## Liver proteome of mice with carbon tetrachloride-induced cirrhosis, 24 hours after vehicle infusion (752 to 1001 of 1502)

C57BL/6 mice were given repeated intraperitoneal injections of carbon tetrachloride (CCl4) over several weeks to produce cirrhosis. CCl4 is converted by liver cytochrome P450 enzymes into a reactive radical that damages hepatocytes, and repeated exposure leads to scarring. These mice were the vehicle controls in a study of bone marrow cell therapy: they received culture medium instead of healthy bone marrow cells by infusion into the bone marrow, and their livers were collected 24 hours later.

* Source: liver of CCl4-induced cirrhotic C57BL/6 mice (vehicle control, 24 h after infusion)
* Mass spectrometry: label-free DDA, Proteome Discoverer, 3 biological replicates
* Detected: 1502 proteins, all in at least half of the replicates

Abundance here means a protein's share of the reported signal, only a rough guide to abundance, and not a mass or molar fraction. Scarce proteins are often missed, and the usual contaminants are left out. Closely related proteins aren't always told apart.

Glycogenin-1 (Gyg1): 110 ppm; Eukaryotic translation initiation factor 4 gamma 1 (Eif4g1): 110 ppm; Sulfide:quinone oxidoreductase, mitochondrial (Sqor): 110 ppm; Small ribosomal subunit protein eS12 (Rps12): 110 ppm; Cytochrome P450 3A13 (Cyp3a13): 110 ppm; Isopentenyl-diphosphate Delta-isomerase 1 (Idi1): 110 ppm; Collagen alpha-2(VI) chain (Col6a2): 110 ppm; Propionyl-CoA carboxylase beta chain, mitochondrial (Pccb): 110 ppm.
Dynactin subunit 1 (Dctn1): 110 ppm; Interferon-inducible GTPase 1 (Iigp1): 110 ppm; Neutral alpha-glucosidase AB (Ganab): 110 ppm; Collagen alpha-1(XVIII) chain (Col18a1): 110 ppm; Asialoglycoprotein receptor 2 (Asgr2): 110 ppm; Proteasome adapter and scaffold protein ECM29 (Ecpas): 110 ppm; Collagen alpha-1(VI) chain (Col6a1): 110 ppm; Peptidyl-prolyl cis-trans isomerase FKBP3 (Fkbp3): 110 ppm.
26S proteasome regulatory subunit 10B (Psmc6): 110 ppm; Sulfotransferase 2A8 (Sult2a8): 110 ppm; Protein ERGIC-53 (Lman1): 110 ppm; Succinate-semialdehyde dehydrogenase, mitochondrial (Aldh5a1): 110 ppm; 3-ketoacyl-CoA thiolase A, peroxisomal (Acaa1a): 110 ppm; MICOS complex subunit Mic26 (Apoo): 110 ppm; Tubulin beta-2A chain (Tubb2a): 110 ppm; Glutathione reductase, mitochondrial (Gsr): 110 ppm.
Lamin-B1 (Lmnb1): 110 ppm; (3R)-3-hydroxyacyl-CoA dehydrogenase (Hsd17b8): 110 ppm; Hepatoma-derived growth factor (Hdgf): 110 ppm; Lanosterol 14-alpha demethylase (Cyp51a1): 110 ppm; Myb-binding protein 1A (Mybbp1a): 110 ppm; Proliferation-associated protein 2G4 (Pa2g4): 100 ppm; Sarcolemmal membrane-associated protein (Slmap): 100 ppm; Inter alpha-trypsin inhibitor, heavy chain 4 (Itih4): 100 ppm.
T-complex protein 1 subunit alpha (Tcp1): 100 ppm; Ras-related protein Rab-7a (Rab7a): 100 ppm; Fibronectin (Fn1): 100 ppm; Large ribosomal subunit protein eL32 (Rpl32): 100 ppm; Glutamate--cysteine ligase catalytic subunit (Gclc): 100 ppm; GDP-L-fucose synthase (Gfus): 100 ppm; Kynureninase (Kynu): 100 ppm; Glutathione S-transferase A2 (Gsta2): 100 ppm.
Vesicle-associated membrane protein-associated protein B (Vapb): 100 ppm; Probable D-lactate dehydrogenase, mitochondrial (Ldhd): 100 ppm; Non-selective voltage-gated ion channel VDAC2 (Vdac2): 100 ppm; Large ribosomal subunit protein eL38 (Rpl38): 100 ppm; Perilipin-2 (Plin2): 100 ppm; Myosin light chain 1/3, skeletal muscle isoform (Myl1): 100 ppm; SRA stem-loop-interacting RNA-binding protein, mitochondrial (Slirp): 100 ppm; Calumenin (Calu): 100 ppm.
ELKS/Rab6-interacting/CAST family member 1 (Erc1): 100 ppm; 3-mercaptopyruvate sulfurtransferase (Mpst): 100 ppm; 2-oxoglutarate dehydrogenase complex component E1 (Ogdh): 100 ppm; Thymosin beta-10 (Tmsb10): 100 ppm; von Willebrand factor A domain-containing protein 5A (Vwa5a): 100 ppm; Carboxylesterase 3B (Ces3b): 100 ppm; 26S proteasome regulatory subunit 7 (Psmc2): 100 ppm; Cytoplasmic dynein 1 heavy chain 1 (Dync1h1): 100 ppm.
CD166 antigen (Alcam): 100 ppm; NADH dehydrogenase [ubiquinone] 1 alpha subcomplex subunit 5 (Ndufa5): 99 ppm; Transmembrane protein 14C (Tmem14c): 98 ppm; Platelet glycoprotein 4 (Cd36): 98 ppm; Fatty acid-binding protein 5 (Fabp5): 97 ppm; Leucine-rich repeat flightless-interacting protein 1 (Lrrfip1): 97 ppm; Fatty acid-binding protein, adipocyte (Fabp4): 97 ppm; Antigen-presenting glycoprotein CD1d1 (Cd1d1): 97 ppm.
Vacuolar protein sorting-associated protein 35 (Vps35): 97 ppm; 26S proteasome non-ATPase regulatory subunit 6 (Psmd6): 97 ppm; Mitochondrial pyruvate carrier 2 (Mpc2): 96 ppm; Proteasome subunit beta type-2 (Psmb2): 96 ppm; ATP-dependent RNA helicase DDX3X (Ddx3x): 96 ppm; Atypical kinase COQ8A, mitochondrial (Coq8a): 96 ppm; Alpha-actinin-2 (Actn2): 96 ppm; Xanthine dehydrogenase/oxidase (Xdh): 95 ppm.
Small ribosomal subunit protein uS10 (Rps20): 95 ppm; Methylmalonyl-CoA mutase, mitochondrial (Mmut): 95 ppm; Coatomer subunit gamma-1 (Copg1): 95 ppm; Alanine aminotransferase 2 (Gpt2): 95 ppm; Ganglioside GM2 activator (Gm2a): 95 ppm; NADH dehydrogenase [ubiquinone] 1 alpha subcomplex subunit 8 (Ndufa8): 94 ppm; Ubiquitin-conjugating enzyme E2 N (Ube2n): 94 ppm; Coiled-coil-helix-coiled-coil-helix domain-containing protein 2 (Chchd2): 93 ppm.
Ubiquitin-like FUBI-ribosomal protein eS30 fusion protein (Fau): 93 ppm; Large ribosomal subunit protein eL22 (Rpl22): 93 ppm; NADH dehydrogenase [ubiquinone] 1 beta subcomplex subunit 3 (Ndufb3): 93 ppm; Cathepsin Z (Ctsz): 93 ppm; ATP synthase F(0) complex subunit 8 (Mtatp8): 92 ppm; Proteasome subunit alpha type-6 (Psma6): 92 ppm; Large ribosomal subunit protein mL41 (Mrpl41): 91 ppm; UMP-CMP kinase (Cmpk1): 90 ppm.
UDP-glucuronosyltransferase 1A9 (Ugt1a9): 90 ppm; Adenylate kinase 4, mitochondrial (Ak4): 90 ppm; Guanidino acid hydrolase, mitochondrial (Agmat): 89 ppm; Major urinary protein 3 (Mup3): 89 ppm; Coatomer subunit beta (Copb1): 89 ppm; Carbonic anhydrase 2 (Ca2): 88 ppm; Sarcoplasmic/endoplasmic reticulum calcium ATPase 2 (Atp2a2): 88 ppm; DNA damage-binding protein 1 (Ddb1): 88 ppm.
Bile salt-activated lipase (Cel): 88 ppm; Sodium/potassium-transporting ATPase subunit beta-1 (Atp1b1): 87 ppm; Troponin I, fast skeletal muscle (Tnni2): 87 ppm; Protein transport protein Sec23A (Sec23a): 87 ppm; NADH dehydrogenase [ubiquinone] 1 beta subcomplex subunit 10 (Ndufb10): 87 ppm; Actin-related protein 3 (Actr3): 87 ppm; Tetratricopeptide repeat protein 39C (Ttc39c): 87 ppm; N-acetyltaurine hydrolase (Pter): 86 ppm.
Pyruvate dehydrogenase E1 component subunit alpha, somatic form, mitochondrial (Pdha1): 86 ppm; N(G),N(G)-dimethylarginine dimethylaminohydrolase 1 (Ddah1): 85 ppm; Neuroplastin (Nptn): 85 ppm; High mobility group protein B2 (Hmgb2): 85 ppm; Myosin regulatory light chain 11 (Myl11): 85 ppm; Aminoacyl tRNA synthase complex-interacting multifunctional protein 1 (Aimp1): 84 ppm; ADP-ribosylation factor 4 (Arf4): 84 ppm; Galectin-1 (Lgals1): 83 ppm.
Dehydrogenase/reductase SDR family member 1 (Dhrs1): 83 ppm; O-phosphoseryl-tRNA(Sec) selenium transferase (Sepsecs): 81 ppm; Proteasome subunit alpha type-4 (Psma4): 81 ppm; Polyadenylate-binding protein 1 (Pabpc1): 81 ppm; Acylamino-acid-releasing enzyme (Apeh): 80 ppm; Methyltransferase-like 26 (Mettl26): 80 ppm; 6-phosphogluconolactonase (Pgls): 80 ppm; UDP-glucuronosyltransferase 1A6 (Ugt1a6): 78 ppm.
Mannose-binding protein C (Mbl2): 78 ppm; ATP synthase F(0) complex subunit k, mitochondrial (Atp5mk): 78 ppm; THO complex subunit 4 (Alyref): 78 ppm; F-actin-capping protein subunit alpha-2 (Capza2): 77 ppm; Coatomer subunit alpha (Copa): 77 ppm; Tropomodulin-3 (Tmod3): 76 ppm; Flavin-containing monooxygenase 1 (Fmo1): 76 ppm; Alanine--glyoxylate aminotransferase 2, mitochondrial (Agxt2): 75 ppm.
Acyl-CoA desaturase 1 (Scd1): 75 ppm; Phosphoglycerate mutase 2 (Pgam2): 75 ppm; Legumain (Lgmn): 75 ppm; Transcription elongation factor A protein 1 (Tcea1): 75 ppm; Fibrinogen beta chain (Fgb): 75 ppm; Kinectin (Ktn1): 74 ppm; 26S proteasome non-ATPase regulatory subunit 2 (Psmd2): 74 ppm; Charged multivesicular body protein 4b (Chmp4b): 74 ppm.
Prefoldin subunit 1 (Pfdn1): 74 ppm; 2-amino-3-ketobutyrate coenzyme A ligase, mitochondrial (Gcat): 74 ppm; Charged multivesicular body protein 1a (Chmp1a): 74 ppm; Translocon-associated protein subunit delta (Ssr4): 74 ppm; Non-selective voltage-gated ion channel VDAC3 (Vdac3): 74 ppm; 26S proteasome non-ATPase regulatory subunit 12 (Psmd12): 74 ppm; Cytochrome P450 2A5 (Cyp2a5): 74 ppm; Sodium-coupled neutral amino acid transporter 3 (Slc38a3): 74 ppm.
Insulin-degrading enzyme (Ide): 73 ppm; Galactose mutarotase (Galm): 73 ppm; Annexin A11 (Anxa11): 73 ppm; Dynactin subunit 2 (Dctn2): 73 ppm; Programmed cell death protein 6 (Pdcd6): 73 ppm; Stromal interaction molecule 1 (Stim1): 73 ppm; NADH dehydrogenase [ubiquinone] 1 alpha subcomplex subunit 9, mitochondrial (Ndufa9): 73 ppm; Endoplasmic reticulum resident protein 44 (Erp44): 73 ppm.
Parvalbumin alpha (Pvalb): 73 ppm; Glycerate kinase (Glyctk): 72 ppm; Propionyl-CoA carboxylase alpha chain, mitochondrial (Pcca): 72 ppm; 26S proteasome non-ATPase regulatory subunit 8 (Psmd8): 72 ppm; Signal recognition particle subunit SRP54 (Srp54): 72 ppm; Carboxymethylenebutenolidase homolog (Cmbl): 71 ppm; Immunity-related GTPase family M protein 1 (Irgm1): 71 ppm; Large ribosomal subunit protein uL6 (Rpl9): 70 ppm.
Proteasome subunit beta type-7 (Psmb7): 70 ppm; Palmitoyl-protein thioesterase 1 (Ppt1): 69 ppm; Hydroxyproline dehydrogenase (Prodh2): 69 ppm; F-actin-capping protein subunit beta (Capzb): 69 ppm; Acylcarnitine hydrolase (Ces2c): 69 ppm; Programmed cell death protein 4 (Pdcd4): 68 ppm; Kynurenine--oxoglutarate transaminase 3 (Kyat3): 68 ppm; Protein canopy homolog 2 (Cnpy2): 68 ppm.
MICOS complex subunit Mic27 (Apool): 68 ppm; NADH dehydrogenase [ubiquinone] iron-sulfur protein 7, mitochondrial (Ndufs7): 68 ppm; Catenin beta-1 (Ctnnb1): 67 ppm; Translin (Tsn): 67 ppm; Beta-2-microglobulin (B2m): 67 ppm; Tubulin beta-5 chain (Tubb5): 66 ppm; Vitronectin (Vtn): 66 ppm; Pyruvate kinase PKM (Pkm): 66 ppm.
Thioredoxin reductase 1, cytoplasmic (Txnrd1): 66 ppm; Aspartate dehydrogenase domain-containing protein (Aspdh): 65 ppm; Fatty-acid amide hydrolase 1 (Faah): 65 ppm; Programmed cell death protein 5 (Pdcd5): 64 ppm; Core histone macro-H2A.1 (Macroh2a1): 64 ppm; Chymotrypsin-like elastase family member 1 (Cela1): 63 ppm; Alpha-1-acid glycoprotein 1 (Orm1): 63 ppm; Vesicle-associated membrane protein-associated protein A (Vapa): 63 ppm.
Cytochrome P450 2C70 (Cyp2c70): 63 ppm; Glutaredoxin-3 (Glrx3): 63 ppm; SEC14-like protein 4 (Sec14l4): 63 ppm; Prostaglandin E synthase 3 (Ptges3): 62 ppm; Proteasome subunit beta type-6 (Psmb6): 62 ppm; Peroxisomal membrane protein PEX14 (Pex14): 62 ppm; Mevalonate kinase (Mvk): 62 ppm; Protein kinase C and casein kinase substrate in neurons protein 2 (Pacsin2): 62 ppm.
Heterogeneous nuclear ribonucleoprotein F (Hnrnpf): 62 ppm; Thioredoxin domain-containing protein 5 (Txndc5): 62 ppm; ATPase inhibitor, mitochondrial (Atp5if1): 61 ppm; Xaa-Pro dipeptidase (Pepd): 61 ppm; Synaptojanin-2-binding protein (Synj2bp): 61 ppm; Pterin-4-alpha-carbinolamine dehydratase 2 (Pcbd2): 60 ppm; Acyl carrier protein, mitochondrial (Ndufab1): 60 ppm; Aminoacyl tRNA synthase complex-interacting multifunctional protein 2 (Aimp2): 60 ppm.
Integrin alpha-1 (Itga1): 60 ppm; Mitochondrial-processing peptidase subunit beta (Pmpcb): 59 ppm; NADH dehydrogenase [ubiquinone] 1 beta subcomplex subunit 6 (Ndufb6): 58 ppm; E3 UFM1-protein ligase 1 (Ufl1): 58 ppm; Large ribosomal subunit protein uL11m (Mrpl11): 58 ppm; Proteasome subunit beta type-5 (Psmb5): 58 ppm; Nuclear mitotic apparatus protein 1 (Numa1): 58 ppm; Glutathione S-transferase Mu 7 (Gstm7): 58 ppm.
DnaJ homolog subfamily A member 1 (Dnaja1): 58 ppm; BAG family molecular chaperone regulator 3 (Bag3): 58 ppm; Sorting nexin-5 (Snx5): 57 ppm; Gamma-butyrobetaine dioxygenase (Bbox1): 57 ppm; Protein SET (Set): 57 ppm; Proteasome subunit alpha type-7 (Psma7): 57 ppm; Junctional adhesion molecule A (F11r): 56 ppm; Guanine nucleotide-binding protein G(I)/G(S)/G(O) subunit gamma-12 (Gng12): 56 ppm.
26S proteasome non-ATPase regulatory subunit 5 (Psmd5): 56 ppm; Signal transducer and activator of transcription 3 (Stat3): 55 ppm; UDP-glucose 4-epimerase (Gale): 55 ppm; Proteasome subunit beta type-1 (Psmb1): 55 ppm; Small nuclear ribonucleoprotein-associated protein B (Snrpb): 55 ppm; Sorcin (Sri): 55 ppm; Glutamine--tRNA ligase (Qars1): 54 ppm, detected in 2 of 3; ADP-ribosylation factor GTPase-activating protein 2 (Arfgap2): 54 ppm.
Lysosomal alpha-mannosidase (Man2b1): 54 ppm; Syntaxin-7 (Stx7): 54 ppm; Nuclear ubiquitous casein and cyclin-dependent kinase substrate 1 (Nucks1): 54 ppm; Bile acid-CoA:amino acid N-acyltransferase (Baat): 54 ppm; Enoyl-[acyl-carrier-protein] reductase, mitochondrial (Mecr): 53 ppm; Solute carrier organic anion transporter family member 1B2 (Slco1b2): 53 ppm; Adenylosuccinate lyase (Adsl): 53 ppm; Aquaporin-1 (Aqp1): 53 ppm.
Voltage-gated monoatomic cation channel TMEM109 (Tmem109): 53 ppm; Endoplasmic reticulum aminopeptidase 1 (Erap1): 52 ppm; Glycine N-acyltransferase-like protein (Gm4952): 52 ppm; Exportin-2 (Cse1l): 52 ppm; Serine/threonine-protein phosphatase CPPED1 (Cpped1): 51 ppm; Short/branched chain specific acyl-CoA dehydrogenase, mitochondrial (Acadsb): 51 ppm; Septin-7 (Septin7): 51 ppm; Mitochondrial amidoxime-reducing component 1 (Mtarc1): 51 ppm.
ATPase family AAA domain-containing protein 3A (Atad3a): 50 ppm; Histone H1.1 (H1-1): 50 ppm; Ran-specific GTPase-activating protein (Ranbp1): 50 ppm; Succinate dehydrogenase [ubiquinone] cytochrome b small subunit, mitochondrial (Sdhd): 50 ppm; Receptor expression-enhancing protein 5 (Reep5): 50 ppm; Eukaryotic translation initiation factor 2 subunit 1 (Eif2s1): 50 ppm; Selenocysteine lyase (Scly): 50 ppm; Acidic leucine-rich nuclear phosphoprotein 32 family member B (Anp32b): 50 ppm.
Rho GDP-dissociation inhibitor 1 (Arhgdia): 50 ppm; Ubiquitin carboxyl-terminal hydrolase isozyme L5 (Uchl5): 49 ppm.